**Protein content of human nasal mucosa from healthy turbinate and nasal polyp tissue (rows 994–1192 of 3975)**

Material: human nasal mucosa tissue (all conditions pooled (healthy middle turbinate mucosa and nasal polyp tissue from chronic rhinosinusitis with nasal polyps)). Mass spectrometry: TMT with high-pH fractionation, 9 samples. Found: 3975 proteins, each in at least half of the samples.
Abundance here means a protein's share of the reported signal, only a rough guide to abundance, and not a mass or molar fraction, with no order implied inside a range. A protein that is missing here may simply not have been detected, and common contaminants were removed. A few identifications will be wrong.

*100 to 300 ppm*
symbol	accession	protein
ABCA8	O94911	ABC-type organic anion transporter ABCA8
ABHD14B	Q96IU4	Putative protein-lysine deacylase ABHD14B
AGK	Q53H12	Acylglycerol kinase, mitochondrial
ALDH1A3	P47895	Retinaldehyde dehydrogenase 3
ALDH1B1	P30837	Aldehyde dehydrogenase X, mitochondrial
ALDH3A2	P51648	Aldehyde dehydrogenase family 3 member A2
ANK1	P16157	Ankyrin-1
AP2M1	Q96CW1	AP-2 complex subunit mu
APCS	P02743	Serum amyloid P-component
APOBEC3G	Q9HC16	DNA dC->dU-editing enzyme APOBEC-3G
APOH	P02749	Beta-2-glycoprotein 1
ARMT1	Q9H993	Damage-control phosphatase ARMT1
ASAH1	Q13510	Acid ceramidase
ASS1	P00966	Argininosuccinate synthase
ATAD3A	Q9NVI7	ATPase family AAA domain-containing protein 3A
ATP1B3	P54709	Sodium/potassium-transporting ATPase subunit beta-3
B2M	P61769	Beta-2-microglobulin
BAG3	O95817	BAG family molecular chaperone regulator 3
BIN1	O00499	Myc box-dependent-interacting protein 1
BLVRB	P30043	Flavin reductase (NADPH)
CAB39	Q9Y376	Calcium-binding protein 39
CALU	O43852	Calumenin
CAMK2D	Q13557	Calcium/calmodulin-dependent protein kinase type II subunit delta
CASK	O14936	Peripheral plasma membrane protein CASK
CCAR1	Q8IX12	Cell division cycle and apoptosis regulator protein 1
CD38	P28907	ADP-ribosyl cyclase/cyclic ADP-ribose hydrolase 1
CD44	P16070	CD44 antigen
CHCHD3	Q9NX63	MICOS complex subunit MIC19
CHD4	Q14839	Chromodomain-helicase-DNA-binding protein 4
CMPK2	Q5EBM0	UMP-CMP kinase 2, mitochondrial
CNN2	Q99439	Calponin-2
COG2	Q14746	Conserved oligomeric Golgi complex subunit 2
COL28A1	Q2UY09	Collagen alpha-1(XXVIII) chain
CPD	O75976	Carboxypeptidase D
CRYAB	P02511	Alpha-crystallin B chain
CTSB	P07858	Cathepsin B
DAD1	P61803	Dolichyl-diphosphooligosaccharide--protein glycosyltransferase subunit DAD1
DBI	P07108	Acyl-CoA-binding protein
DCLK1	O15075	Serine/threonine-protein kinase DCLK1
DDAH2	O95865	Putative hydrolase DDAH2
DDX23	Q9BUQ8	Probable ATP-dependent RNA helicase DDX23
DECR1	Q16698	2,4-dienoyl-CoA reductase [(3E)-enoyl-CoA-producing], mitochondrial
DGLUCY	Q7Z3D6	D-glutamate cyclase, mitochondrial
DLG1	Q12959	Disks large homolog 1
DNAJC13	O75165	DnaJ homolog subfamily C member 13
DNAJC8	O75937	DnaJ homolog subfamily C member 8
DPAGT1	Q9H3H5	UDP-N-acetylglucosamine--dolichyl-phosphate N-acetylglucosaminephosphotransferase
DSTN	P60981	Destrin
EIF2B1	Q14232	Translation initiation factor eIF2B subunit alpha
EIF2S1	P05198	Eukaryotic translation initiation factor 2 subunit 1
EIF4A1	P60842	Eukaryotic initiation factor 4A-I
ELAPOR1	Q6UXG2	Endosome/lysosome-associated apoptosis and autophagy regulator 1
ERLEC1	Q96DZ1	Endoplasmic reticulum lectin 1
ESD	P10768	S-formylglutathione hydrolase
EXOC4	Q96A65	Exocyst complex component 4
FARP1	Q9Y4F1	FERM, ARHGEF and pleckstrin domain-containing protein 1
FBLN5	Q9UBX5	Fibulin-5
FECH	P22830	Ferrochelatase, mitochondrial
FLII	Q13045	Protein flightless-1 homolog
G6PD	P11413	Glucose-6-phosphate 1-dehydrogenase
GIMAP4	Q9NUV9	GTPase IMAP family member 4
GMFG	O60234	Glia maturation factor gamma
GPD1L	Q8N335	Glycerol-3-phosphate dehydrogenase 1-like protein
GPX4	P36969	Phospholipid hydroperoxide glutathione peroxidase GPX4
GSPT1	P15170	Eukaryotic peptide chain release factor GTP-binding subunit ERF3A
GSTK1	Q9Y2Q3	Glutathione S-transferase kappa 1
H1-2	P16403	Histone H1.2
H2BC18	Q5QNW6	Histone H2B type 2-F
HMCN1	Q96RW7	Hemicentin-1
HMGB1	P09429	High mobility group protein B1
HMOX2	P30519	Heme oxygenase 2
HNRNPA1	P09651	Heterogeneous nuclear ribonucleoprotein A1
HNRNPDL	O14979	Heterogeneous nuclear ribonucleoprotein D-like
HSD17B11	Q8NBQ5	Estradiol 17-beta-dehydrogenase 11
HSD17B4	P51659	Peroxisomal multifunctional enzyme type 2
HSD17B8	Q92506	(3R)-3-hydroxyacyl-CoA dehydrogenase
IDH3B	O43837	Isocitrate dehydrogenase [NAD] subunit beta, mitochondrial
IMPDH2	P12268	Inosine-5'-monophosphate dehydrogenase 2
ITGA2	P17301	Integrin alpha-2
KYAT3	Q6YP21	Kynurenine--oxoglutarate transaminase 3
LASP1	Q14847	LIM and SH3 domain protein 1
LBR	Q14739	Delta(14)-sterol reductase LBR
LCN2	P80188	Neutrophil gelatinase-associated lipocalin
LIMS1	P48059	LIM and senescent cell antigen-like-containing domain protein 1
LMCD1	Q9NZU5	LIM and cysteine-rich domains protein 1
LRPAP1	P30533	Alpha-2-macroglobulin receptor-associated protein
LRRC47	Q8N1G4	Leucine-rich repeat-containing protein 47
LSP1	P33241	Lymphocyte-specific protein 1
LYN	P07948	Tyrosine-protein kinase Lyn
MAGOHB	Q96A72	Protein mago nashi homolog 2
MAP1A	P78559	Microtubule-associated protein 1A
MAPK3	P27361	Mitogen-activated protein kinase 3
MCCC2	Q9HCC0	Methylcrotonoyl-CoA carboxylase beta chain, mitochondrial
ME2	P23368	NAD-dependent malic enzyme, mitochondrial
MFN2	O95140	Mitofusin-2
MMUT	P22033	Methylmalonyl-CoA mutase, mitochondrial
MX1	P20591	Interferon-induced GTP-binding protein Mx1
MXRA5	Q9NR99	Matrix-remodeling-associated protein 5
MYO1E	Q12965	Unconventional myosin-Ie
NBAS	A2RRP1	NBAS subunit of NRZ tethering complex
NDUFA10	O95299	NADH dehydrogenase [ubiquinone] 1 alpha subcomplex subunit 10, mitochondrial
NDUFA8	P51970	NADH dehydrogenase [ubiquinone] 1 alpha subcomplex subunit 8
NDUFS3	O75489	NADH dehydrogenase [ubiquinone] iron-sulfur protein 3, mitochondrial
NOMO2	Q5JPE7	BOS complex subunit NOMO2
NQO1	P15559	NAD(P)H dehydrogenase [quinone] 1
NUDC	Q9Y266	Nuclear migration protein nudC
NUDT5	Q9UKK9	ADP-sugar pyrophosphatase
NUP210	Q8TEM1	Nuclear pore membrane glycoprotein 210
NUP214	P35658	Nuclear pore complex protein Nup214
ORM1	P02763	Alpha-1-acid glycoprotein 1
OSBP	P22059	Oxysterol-binding protein 1
OSBPL8	Q9BZF1	Oxysterol-binding protein-related protein 8
P3H1	Q32P28	Prolyl 3-hydroxylase 1
PABPN1	Q86U42	Polyadenylate-binding protein 2
PACSIN2	Q9UNF0	Protein kinase C and casein kinase substrate in neurons protein 2
PAFAH1B1	P43034	Platelet-activating factor acetylhydrolase IB subunit beta
PAK2	Q13177	Serine/threonine-protein kinase PAK 2
PALS2	Q9NZW5	Protein PALS2
PAPLN	O95428	Papilin
PCNP	Q8WW12	PEST proteolytic signal-containing nuclear protein
PDHX	O00330	Pyruvate dehydrogenase protein X component, mitochondrial
PDIA5	Q14554	Protein disulfide-isomerase A5
PDS5A	Q29RF7	Sister chromatid cohesion protein PDS5 homolog A
PFDN6	O15212	Prefoldin subunit 6
PGLS	O95336	6-phosphogluconolactonase
PGM3	O95394	Phosphoacetylglucosamine mutase
PMM2	O15305	Phosphomannomutase 2
PPA2	Q9H2U2	Inorganic pyrophosphatase 2, mitochondrial
PPID	Q08752	Peptidyl-prolyl cis-trans isomerase D
PRDX3	P30048	Thioredoxin-dependent peroxide reductase, mitochondrial
PRKAR1A	P10644	cAMP-dependent protein kinase type I-alpha regulatory subunit
PRKRA	O75569	Interferon-inducible double-stranded RNA-dependent protein kinase activator A
PSIP1	O75475	PC4 and SFRS1-interacting protein
PSMA4	P25789	Proteasome subunit alpha type-4
PSMB1	P20618	Proteasome subunit beta type-1
PTBP1	P26599	Polypyrimidine tract-binding protein 1
PTGES2	Q9H7Z7	Prostaglandin E synthase 2
PTGR1	Q14914	Prostaglandin reductase 1
PTK7	Q13308	Inactive tyrosine-protein kinase 7
PUF60	Q9UHX1	Poly(U)-binding-splicing factor PUF60
RAB18	Q9NP72	Ras-related protein Rab-18
RALA	P11233	Ras-related protein Ral-A
RAP1B	P61224	Ras-related protein Rap-1b
RAP2B	P61225	Ras-related protein Rap-2b
RIGI	O95786	Antiviral innate immune response receptor RIG-I
RMDN3	Q96TC7	Regulator of microtubule dynamics protein 3
RNPEP	Q9H4A4	Aminopeptidase B
ROCK1	Q13464	Rho-associated protein kinase 1
RPL11	P62913	Large ribosomal subunit protein uL5
RPL18A	Q02543	Large ribosomal subunit protein eL20
RPL28	P46779	Large ribosomal subunit protein eL28
RPL35A	P18077	Large ribosomal subunit protein eL33
RPL38	P63173	Large ribosomal subunit protein eL38
RPN2	P04844	Dolichyl-diphosphooligosaccharide--protein glycosyltransferase subunit 2
RPS21	P63220	Small ribosomal subunit protein eS21
RPS5	P46782	Small ribosomal subunit protein uS7
RPS7	P62081	Small ribosomal subunit protein eS7
SAA4	P35542	Serum amyloid A-4 protein
SART3	Q15020	Spliceosome associated factor 3, U4/U6 recycling protein
SCP2	P22307	Sterol carrier protein 2
SEC16A	O15027	Protein transport protein Sec16A
SEC24D	O94855	Protein transport protein Sec24D
SEC61A1	P61619	Protein transport protein Sec61 subunit alpha isoform 1
SERPINB5	P36952	Serpin B5
SLC1A4	P43007	Neutral amino acid transporter A
SMARCC2	Q8TAQ2	SWI/SNF complex subunit SMARCC2
SNRPA	P09012	U1 small nuclear ribonucleoprotein A
SNTB2	Q13425	Beta-2-syntrophin
SNX2	O60749	Sorting nexin-2
SORD	Q00796	Sorbitol dehydrogenase
SRRT	Q9BXP5	Serrate RNA effector molecule homolog
STMN1	P16949	Stathmin
STOM	P27105	Stomatin
STT3A	P46977	Dolichyl-diphosphooligosaccharide--protein glycosyltransferase subunit STT3A
SUCLG1	P53597	Succinate--CoA ligase [ADP/GDP-forming] subunit alpha, mitochondrial
SVIL	O95425	Supervillin
TATDN1	Q6P1N9	Deoxyribonuclease TATDN1
TBCB	Q99426	Tubulin-folding cofactor B
TCERG1	O14776	Transcription elongation regulator 1
TFAM	Q00059	Transcription factor A, mitochondrial
TMED10	P49755	Transmembrane emp24 domain-containing protein 10
TMED4	Q7Z7H5	Transmembrane emp24 domain-containing protein 4
TMX3	Q96JJ7	Protein disulfide-isomerase TMX3
TPD52L2	O43399	Tumor protein D54
TPP2	P29144	Tripeptidyl-peptidase 2
TRIM25	Q14258	E3 ubiquitin/ISG15 ligase TRIM25
TRIM29	Q14134	Tripartite motif-containing protein 29
TSN	Q15631	Translin
TST	Q16762	Thiosulfate sulfurtransferase
TWF1	Q12792	Twinfilin-1
UBE2L3	P68036	Ubiquitin-conjugating enzyme E2 L3
UBE3A	Q05086	Ubiquitin-protein ligase E3A
UBXN6	Q9BZV1	UBX domain-containing protein 6
UQCRB	P14927	Cytochrome b-c1 complex subunit 7
USP15	Q9Y4E8	Ubiquitin carboxyl-terminal hydrolase 15
VWA1	Q6PCB0	von Willebrand factor A domain-containing protein 1
WASHC5	Q12768	WASH complex subunit 5
WDR44	Q5JSH3	WD repeat-containing protein 44
WFS1	O76024	Wolframin